Title: Vitis vinifera VIT_15s0046g03180 (Remorin)

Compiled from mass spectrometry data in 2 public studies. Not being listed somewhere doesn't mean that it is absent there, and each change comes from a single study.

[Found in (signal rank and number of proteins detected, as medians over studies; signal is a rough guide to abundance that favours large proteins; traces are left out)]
leaf petiole | no. 150 of 3900 (1 study)
leaf petiole (Vitis vinifera with Grapevine red blotch virus) | no. 200 of 4000 (1 study)
berry skin (Vitis vinifera with Vitis berlandieri with Vitis riparia) | no. 380 of 1000 (1 study)
berry skin (Vitis vinifera with Vitis labrusca) | no. 400 of 820 (1 study)
berry skin | no. 570 of 1000 (1 study)